## PTGR1 – Prostaglandin reductase 1, Bos taurus [Q3SZJ4]

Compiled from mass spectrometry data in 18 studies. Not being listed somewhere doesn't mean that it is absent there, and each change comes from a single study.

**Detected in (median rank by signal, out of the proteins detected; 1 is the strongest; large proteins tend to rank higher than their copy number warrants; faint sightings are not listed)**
• kidney | rank 100 of 5200 (1 study)
• liver | rank 43 of 720 (1 study)
• rumen wall | rank 70 of 560 (1 study)
• submandibular gland | rank 330 of 3100 (1 study)
• cumulus cells | rank 390 of 2100 (1 study)
• vitreous humor | rank 290 of 1200 (1 study)
• testis | rank 660 of 4400 (1 study)
• anterior pituitary | rank 640 of 3800 (1 study)
• arcuate nucleus | rank 710 of 4300 (1 study)
• blood serum | rank 230 of 400 (1 study)
• rumen epithelium | rank 760 of 3000 (1 study)
• blastocyst | rank 720 of 2300 (1 study)
• corpus luteum | rank 640 of 1700 (1 study)
• milk somatic cells | rank 690 of 1500 (1 study)
• peripheral blood lymphocytes | rank 820 of 1900 (1 study)
• granulosa cells | rank 1600 of 4100 (1 study)
• endometrial epithelial cells | rank 1200 of 1700 (1 study)

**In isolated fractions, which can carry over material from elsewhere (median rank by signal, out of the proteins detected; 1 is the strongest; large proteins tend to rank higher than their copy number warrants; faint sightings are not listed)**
• rod outer segments, membranes | rank 680 of 2900 (1 study)

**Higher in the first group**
• corpus luteum of German Fleckvieh dairy cows; estrous cycle day 8-12 vs day 5-7: 1.5× (n=8)
• small extracellular vesicles isolated by ultracentrifugation from foetal bovine serum; heat inactivation after EV depletion vs no heat inactivation: 2.2× (n=3)